**ZMO0587 (Orotidine 5'-phosphate decarboxylase) in Zymomonas mobilis**

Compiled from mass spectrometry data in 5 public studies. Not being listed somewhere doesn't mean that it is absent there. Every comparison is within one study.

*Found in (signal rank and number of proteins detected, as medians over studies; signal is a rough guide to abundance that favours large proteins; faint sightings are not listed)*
cultured cells | #310 of 1500 (5 studies, 260 to 420)

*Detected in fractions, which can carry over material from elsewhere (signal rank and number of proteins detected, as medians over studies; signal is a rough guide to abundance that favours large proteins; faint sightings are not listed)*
cultured cells, culture medium | #340 of 1200 (1 study)

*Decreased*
cellobiose-adapted growth vs glucose growth [extracellular fraction (culture supernatant) of Zymomonas mobilis ZM4 expressing Caulobacter crescentus glycosyl hydrolase GH3]: 2x (n=3)